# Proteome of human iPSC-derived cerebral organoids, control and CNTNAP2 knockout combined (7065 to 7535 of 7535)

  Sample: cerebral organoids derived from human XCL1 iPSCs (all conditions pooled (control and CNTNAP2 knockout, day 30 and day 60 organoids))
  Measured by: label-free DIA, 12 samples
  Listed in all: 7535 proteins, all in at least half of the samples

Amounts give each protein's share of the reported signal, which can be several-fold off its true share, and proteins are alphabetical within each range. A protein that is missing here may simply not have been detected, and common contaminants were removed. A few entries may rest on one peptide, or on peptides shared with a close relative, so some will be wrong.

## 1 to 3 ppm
  ABCB9 [Q9NP78]
  ABLIM3 [O94929]
  ADGRA2 [Q96PE1]
  ADGRA3 [Q8IWK6]
  AGFG2 [O95081]
  AKT1S1 [Q96B36]
  ALDH1A3 [P47895]
  AMZ2 [Q86W34]
  ANKRD13D [Q6ZTN6]
  ANKRD54 [Q6NXT1]
  ANLN [Q9NQW6]
  ARHGAP42 [A6NI28]
  ARL13B [Q3SXY8]
  ARL5A [Q9Y689]
  ARNT2 [Q9HBZ2]
  ATP7A [Q04656]
  ATXN1L [P0C7T5]
  B4GALT1 [P15291]
  B4GALT7 [Q9UBV7]
  BCOR [Q6W2J9]
  BCORL1 [Q5H9F3]
  BIN3 [Q9NQY0]
  BMP5 [P22003]
  BMPR2 [Q13873]
  BNIP3 [Q12983]
  BOC [Q9BWV1]
  BRPF3 [Q9ULD4]
  C1orf226 [A1L170]
  C2CD2 [Q9Y426]
  CAMK2G [Q13555]
  CAPN7 [Q9Y6W3]
  CASC3 [O15234]
  CASKIN2 [Q8WXE0]
  CASP9 [P55211]
  CC2D1B [Q5T0F9]
  CCDC174 [Q6PII3]
  CCDC184 [Q52MB2]
  CCSAP [Q6IQ19]
  CDCA7L [Q96GN5]
  CDH3 [P22223]
  CDH7 [Q9ULB5]
  CDK12 [Q9NYV4]
  CDK18 [Q07002]
  CENPQ [Q7L2Z9]
  CEP112 [Q8N8E3]
  CEP135 [Q66GS9]
  CEP76 [Q8TAP6]
  CFAP54 [Q96N23]
  CHCHD2 [Q9Y6H1]
  CIC [Q96RK0]
  CLVS1 [Q8IUQ0]
  CORO2A [Q92828]
  COX14 [Q96I36]
  COX18 [Q8N8Q8]
  CRH [P06850]
  CRYGD [P07320]
  CYP27A1 [Q02318]
  DAB1 [O75553]
  DACH2 [Q96NX9]
  DAPK3 [O43293]
  DHX33 [Q9H6R0]
  DIXDC1 [Q155Q3]
  DNAAF2 [Q9NVR5]
  DNAJB12 [Q9NXW2]
  DNASE1L1 [P49184]
  DOC2A [Q14183]
  DPP10 [Q8N608]
  DPP6 [P42658]
  DPYD [Q12882]
  DYNLT2B [Q8WW35]
  EBF2 [Q9HAK2]
  ELAVL4 [P26378]
  ELF2 [Q15723]
  EPC1 [Q9H2F5]
  FAM110A [Q9BQ89]
  FAM234B [A2RU67]
  FAM92A
  FANCD2 [Q9BXW9]
  FBXO17 [Q96EF6]
  FBXO38 [Q6PIJ6]
  FBXO4 [Q9UKT5]
  FBXO41 [Q8TF61]
  FKRP [Q9H9S5]
  FOXP1 [Q9H334]
  FST [P19883]
  FZD1 [Q9UP38]
  GFOD1 [Q9NXC2]
  GKAP1 [Q5VSY0]
  GNPTG [Q9UJJ9]
  GPATCH4 [Q5T3I0]
  GRIA4 [P48058]
  GRK6 [P43250]
  GRM3 [Q14832]
  GTF2H1 [P32780]
  GTPBP3 [Q969Y2]
  GTPBP6 [O43824]
  GYG2 [O15488]
  HECW1 [Q76N89]
  HMCN1 [Q96RW7]
  HOXB5 [P09067]
  HPCA [P84074]
  HS3ST1 [O14792]
  HYAL2 [Q12891]
  ICAM5 [Q9UMF0]
  ID4 [P47928]
  INO80 [Q9ULG1]
  IQCB1 [Q15051]
  IRAK1 [P51617]
  ITPR1 [Q14643]
  ITPR3 [Q14573]
  ITSN2 [Q9NZM3]
  KBTBD7 [Q8WVZ9]
  KCTD7 [Q96MP8]
  KDELR3 [O43731]
  KDM5A [P29375]
  KDM6B [O15054]
  KIF20A [O95235]
  KPTN [Q9Y664]
  KRT7 [P08729]
  LATS1 [O95835]
  LDB2 [O43679]
  LGI1 [O95970]
  LHFPL2 [Q6ZUX7]
  LHX2 [P50458]
  LMF1 [Q96S06]
  LOXL1 [Q08397]
  LPAR1 [Q92633]
  LRFN1 [Q9P244]
  LRFN3 [Q9BTN0]
  LRRTM2 [O43300]
  LRRTM4 [Q86VH4]
  MACIR [Q96GV9]
  MACROD2 [A1Z1Q3]
  MAML1 [Q92585]
  MAPKBP1 [O60336]
  MARS2 [Q96GW9]
  MBNL2 [Q5VZF2]
  MCOLN1 [Q9GZU1]
  MED13L [Q71F56]
  MMP23B [O75900]
  MPP7 [Q5T2T1]
  MPPED1 [O15442]
  MRPS33 [Q9Y291]
  MST1L [Q2TV78]
  MTF2 [Q9Y483]
  MTHFD2 [P13995]
  MTIF3 [Q9H2K0]
  MTMR12 [Q9C0I1]
  MTSS1 [O43312]
  MYO10 [Q9HD67]
  NAV2 [Q8IVL1]
  NCBP2AS2 [Q69YL0]
  NDFIP1 [Q9BT67]
  NDNF [Q8TB73]
  NEPRO [Q6NW34]
  NFAT5 [O94916]
  NIBAN1 [Q9BZQ8]
  NKAP [Q8N5F7]
  NOCT [Q9UK39]
  NOL3 [O60936]
  NRGN [Q92686]
  OGDHL [Q9ULD0]
  ORC6 [Q9Y5N6]
  OTULINL [Q9NUU6]
  PALM3 [A6NDB9]
  PAN3 [Q58A45]
  PARP4 [Q9UKK3]
  PAXIP1 [Q6ZW49]
  PCDHGC4 [Q9Y5F7]
  PCP4L1 [A6NKN8]
  PCSK9 [Q8NBP7]
  PCYT1B [Q9Y5K3]
  PDSS2 [Q86YH6]
  PDZD8 [Q8NEN9]
  PDZRN3 [Q9UPQ7]
  PHETA1 [Q8N4B1]
  PHOX2B [Q99453]
  PHYHIP [Q92561]
  PIK3R1 [P27986]
  PLA2G15 [Q8NCC3]
  PLAC9 [Q5JTB6]
  POLA2 [Q14181]
  POLE [Q07864]
  POLK [Q9UBT6]
  POMGNT1 [Q8WZA1]
  POMT2 [Q9UKY4]
  PPFIA4 [O75335]
  PPIC [P45877]
  PPP1R11 [O60927]
  PPP1R16A [Q96I34]
  PPP2R1B [P30154]
  PRDM11 [Q9NQV5]
  PRKCE [Q02156]
  PRMT7 [Q9NVM4]
  PROB1 [E7EW31]
  PRODH [O43272]
  PROSER1 [Q86XN7]
  PRR14 [Q9BWN1]
  PRRX1 [P54821]
  PRUNE2 [Q8WUY3]
  PUSL1 [Q8N0Z8]
  PWWP2A [Q96N64]
  QSOX1 [O00391]
  RAB38 [P57729]
  RAC2 [P15153]
  RAD17 [O75943]
  RALGPS1 [Q5JS13]
  RFLNA [Q6ZTI6]
  RGS3 [P49796]
  RHBDF1 [Q96CC6]
  RIMBP2 [O15034]
  RIPOR2 [Q9Y4F9]
  RNF130 [Q86XS8]
  RNF41 [Q9H4P4]
  RPL22L1 [Q6P5R6]
  RPS6KA4 [O75676]
  RSBN1L [Q6PCB5]
  RYBP [Q8N488]
  SAMD8 [Q96LT4]
  SASH1 [O94885]
  SDHAF2 [Q9NX18]
  SEC22A [Q96IW7]
  SELENON [Q9NZV5]
  SEMA6A [Q9H2E6]
  SERPING1 [P05155]
  SIK2 [Q9H0K1]
  SINHCAF [Q9NP50]
  SIPA1L3 [O60292]
  SLC12A6 [Q9UHW9]
  SLC15A4 [Q8N697]
  SLC22A18
  SLC27A5 [Q9Y2P5]
  SLC2A4 [P14672]
  SLC35F1 [Q5T1Q4]
  SLC6A9 [P48067]
  SLC9A3R2
  SMDT1 [Q9H4I9]
  SMIM13 [P0DJ93]
  SMIM8 [Q96KF7]
  SNRPB [P14678]
  SNX13 [Q9Y5W8]
  SNX19 [Q92543]
  SNX21 [Q969T3]
  SORCS1 [Q8WY21]
  SORL1 [Q92673]
  SOS2 [Q07890]
  SP1 [P08047]
  ST7 [Q9NRC1]
  STARD13 [Q9Y3M8]
  STYXL2 [Q5VZP5]
  SUV39H2 [Q9H5I1]
  SYN2 [Q92777]
  TADA2B [Q86TJ2]
  TADA3 [O75528]
  TANK [Q92844]
  TASOR2 [Q5VWN6]
  TATDN3 [Q17R31]
  TBX3 [O15119]
  TENT4B [Q8NDF8]
  TFAP2D [Q7Z6R9]
  TFAP4 [Q01664]
  TFB1M [Q8WVM0]
  THAP11 [Q96EK4]
  THBS3 [P49746]
  TJP2 [Q9UDY2]
  TMEM178B [H3BS89]
  TMEM179B [Q7Z7N9]
  TMPPE [Q6ZT21]
  TNFAIP8 [O95379]
  TPK1 [Q9H3S4]
  TRAK1 [Q9UPV9]
  TRAPPC14 [Q8WVR3]
  TRPM3 [Q9HCF6]
  TSKU [Q8WUA8]
  TTC8 [Q8TAM2]
  TTI2 [Q6NXR4]
  TUBGCP5 [Q96RT8]
  TXLNB [Q8N3L3]
  UBE2J2 [Q8N2K1]
  UBXN2B [Q14CS0]
  UHRF1BP1L
  UIMC1 [Q96RL1]
  ULBP3 [Q9BZM4]
  UPF3A [Q9H1J1]
  VPS37C [A5D8V6]
  VSTM2L [Q96N03]
  WDR20 [Q8TBZ3]
  WDR24 [Q96S15]
  WDR25 [Q64LD2]
  WDR4 [P57081]
  WDR76 [Q9H967]
  WDSUB1 [Q8N9V3]
  WNT5A [P41221]
  WWP1 [Q9H0M0]
  YRDC [Q86U90]
  ZBED4 [O75132]
  ZBTB33 [Q86T24]
  ZHX1 [Q9UKY1]
  ZNF250 [P15622]
  ZNF503 [Q96F45]
  ZNF511 [Q8NB15]
  ZNF593 [O00488]
  ZNHIT2 [Q9UHR6]
  ZNRF1 [Q8ND25]
  ZZZ3 [Q8IYH5]

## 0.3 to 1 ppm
  ACAD11 [Q709F0]
  ACOX2 [Q99424]
  ADAM11 [O75078]
  ADGRV1 [Q8WXG9]
  AKAP11 [Q9UKA4]
  ALMS1 [Q8TCU4]
  APCDD1 [Q8J025]
  APOBEC3F [Q8IUX4]
  APTX [Q7Z2E3]
  ARL14EP [Q8N8R7]
  ARNT [P27540]
  BNIP2 [Q12982]
  BUB1B [O60566]
  C12orf4
  C1orf159 [Q96HA4]
  C2orf76 [Q3KRA6]
  C8orf37
  CARD19 [Q96LW7]
  CARMIL2 [Q6F5E8]
  CBLN1 [P23435]
  CCDC32 [Q9BV29]
  CCNL2 [Q96S94]
  CDKN2D [P55273]
  CENPT [Q96BT3]
  CEP128 [Q6ZU80]
  CEP192 [Q8TEP8]
  CEP55 [Q53EZ4]
  CGN [Q9P2M7]
  CHCHD5 [Q9BSY4]
  CLDN5 [O00501]
  CLDND1 [Q9NY35]
  CLK1 [P49759]
  DCAF10 [Q5QP82]
  DCBLD2 [Q96PD2]
  DHRS3 [O75911]
  DHRS4 [Q9BTZ2]
  DNAL4 [O96015]
  DPP8 [Q6V1X1]
  DPYS [Q14117]
  DUSP14 [O95147]
  DYNC2I2 [Q96EX3]
  DYRK1B [Q9Y463]
  ELAPOR2 [A8MWY0]
  ELOVL4 [Q9GZR5]
  ERAL1 [O75616]
  ERCC6L [Q2NKX8]
  FAAH [O00519]
  FAM118A [Q9NWS6]
  FBXO2 [Q9UK22]
  FILIP1 [Q7Z7B0]
  FRRS1L [Q9P0K9]
  FUNDC1 [Q8IVP5]
  GDPGP1 [Q6ZNW5]
  GNA14 [O95837]
  GNB3 [P16520]
  GORAB [Q5T7V8]
  GPRASP1 [Q5JY77]
  GTDC1 [Q4AE62]
  HEXD [Q8WVB3]
  IL10 [P22301]
  INIP [Q9NRY2]
  INPP4B [O15327]
  INSM1 [Q01101]
  ITGA3 [P26006]
  KAT6B [Q8WYB5]
  KLHDC8B [Q8IXV7]
  MEX3D [Q86XN8]
  MFSD14A [Q96MC6]
  MPP3 [Q13368]
  MRPL42 [Q9Y6G3]
  MTARC1 [Q5VT66]
  MTG1 [Q9BT17]
  NCAPD3 [P42695]
  NEFH [P12036]
  NKIRAS1 [Q9NYS0]
  NLRX1 [Q86UT6]
  NOL4 [O94818]
  NPTX2 [P47972]
  NR2C1 [P13056]
  NSG2 [Q9Y328]
  NYAP1 [Q6ZVC0]
  OSBPL3 [Q9H4L5]
  PAAT [Q9H8K7]
  PAGR1 [Q9BTK6]
  PAPOLG [Q9BWT3]
  PCBP4 [P57723]
  PCDHA2 [Q9Y5H9]
  PCDHA4 [Q9UN74]
  PDE1C [Q14123]
  PDRG1 [Q9NUG6]
  PEDS1 [A5PLL7]
  PHLDA3 [Q9Y5J5]
  PIAS4 [Q8N2W9]
  PID1 [Q7Z2X4]
  PISD [Q9UG56]
  PKNOX2 [Q96KN3]
  PLEKHH3 [Q7Z736]
  POMC [P01189]
  PPIP5K1 [Q6PFW1]
  PRKAR1B [P31321]
  PSMB8 [P28062]
  QSER1 [Q2KHR3]
  R3HDM1 [Q15032]
  RAB15 [P59190]
  RAB3IP [Q96QF0]
  RAB40C [Q96S21]
  RAB43 [Q86YS6]
  RBIS [Q8N0T1]
  RBL2 [Q08999]
  RENBP [P51606]
  RETREG2 [Q8NC44]
  S1PR1 [P21453]
  SALL4 [Q9UJQ4]
  SEC14L1 [Q92503]
  SGCB [Q16585]
  SHC3 [Q92529]
  SIX5 [Q8N196]
  SLC12A5 [Q9H2X9]
  SLC30A5 [Q8TAD4]
  SLC39A14 [Q15043]
  SLC4A10 [Q6U841]
  SLITRK1 [Q96PX8]
  SMOC2 [Q9H3U7]
  SMUG1 [Q53HV7]
  SP8 [Q8IXZ3]
  SPATA13 [Q96N96]
  SRXN1 [Q9BYN0]
  STOX2 [Q9P2F5]
  SYT4 [Q9H2B2]
  TAB3 [Q8N5C8]
  TBC1D16 [Q8TBP0]
  TFPT [P0C1Z6]
  TIGD1 [Q96MW7]
  TMTC2 [Q8N394]
  TOR3A [Q9H497]
  TPGS1 [Q6ZTW0]
  TRPM4 [Q8TD43]
  TSEN2 [Q8NCE0]
  TTBK1 [Q5TCY1]
  URGCP [Q8TCY9]
  USP35 [Q9P2H5]
  UTP23 [Q9BRU9]
  VANGL1 [Q8TAA9]
  VGLL4 [Q14135]
  VPS13D [Q5THJ4]
  WDR83 [Q9BRX9]
  XYLT1 [Q86Y38]
  ZC4H2 [Q9NQZ6]
  ZDHHC13 [Q8IUH4]
  ZDHHC4 [Q9NPG8]
  ZER1 [Q7Z7L7]
  ZFP37 [Q9Y6Q3]
  ZIC1 [Q15915]
  ZMAT3 [Q9HA38]
  ZMAT5 [Q9UDW3]
  ZNF143 [P52747]
  ZNF616 [Q08AN1]
  ZNF660 [Q6AZW8]

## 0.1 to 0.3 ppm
  BAIAP2L1 [Q9UHR4]
  ENC1 [O14682]
  GOLGA1 [Q92805]
  HOOK2 [Q96ED9]
  MCC [P23508]
  NKAIN1 [Q4KMZ8]
  NOM1 [Q5C9Z4]
  TAF10 [Q12962]